Plasma proteins in calorie-restricted versus ad libitum–fed UM-HET3 mice

Genetically heterogeneous UM-HET3 mice were kept on a calorie-restricted diet from young adulthood, and their plasma was compared with that of mice on the control diet at about one year of age. Caloric restriction is the best-established intervention that slows aging and extends lifespan in mice. Undepleted plasma was measured by label-free data-independent acquisition with micro-flow chromatography.

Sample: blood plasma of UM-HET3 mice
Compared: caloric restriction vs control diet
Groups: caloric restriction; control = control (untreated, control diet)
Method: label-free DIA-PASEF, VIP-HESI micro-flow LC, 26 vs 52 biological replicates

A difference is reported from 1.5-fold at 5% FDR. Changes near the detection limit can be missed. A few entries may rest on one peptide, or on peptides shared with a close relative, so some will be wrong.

Of 859 proteins compared, 10 were higher and 13 lower in “caloric restriction” than in “control”.

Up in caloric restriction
Uroc1 Urocanate hydratase; 2-fold
C1qb Complement C1q subcomponent subunit B; 1.8-fold
C1qa Complement C1q subcomponent subunit A; 1.7-fold
Ren2 Renin-2; 1.6-fold
Orm2 Alpha-1-acid glycoprotein 2; 1.6-fold
Nrp1 Neuropilin-1; 1.6-fold
Igfbp2 Insulin-like growth factor-binding protein 2; 1.6-fold
Esd S-formylglutathione hydrolase; 1.6-fold
Ca1 Carbonic anhydrase 1; 1.6-fold
Cfd Complement factor D; 1.5-fold

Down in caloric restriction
Hp Haptoglobin; 4-fold
Serpina11 Serpin A11; 2.6-fold
Apoc4 Apolipoprotein C-IV; 2.2-fold
Apof Apolipoprotein F; 2.1-fold
C9 Complement component C9; 1.9-fold
Apoa5 Apolipoprotein A-V; 1.8-fold
Saa1 Serum amyloid A-1 protein; 1.8-fold
Ly6e Lymphocyte antigen 6E; 1.8-fold
Lifr Leukemia inhibitory factor receptor; 1.7-fold
C4bpa C4b-binding protein; 1.6-fold
Mmp19 Matrix metalloproteinase-19; 1.6-fold
Nell2 Protein kinase C-binding protein NELL2; 1.6-fold
Saa4 Serum amyloid A-4 protein; 1.6-fold

Acute-phase proteins are lower under caloric restriction: haptoglobin falls about four-fold, and serum amyloid A-1 and A-4 also decrease. Apolipoproteins C-IV and A-V, which are tied to triglyceride-rich lipoproteins, are lower as well. IGFBP2 and adipsin (complement factor D) are higher, both of which are known to rise in lean or restricted animals.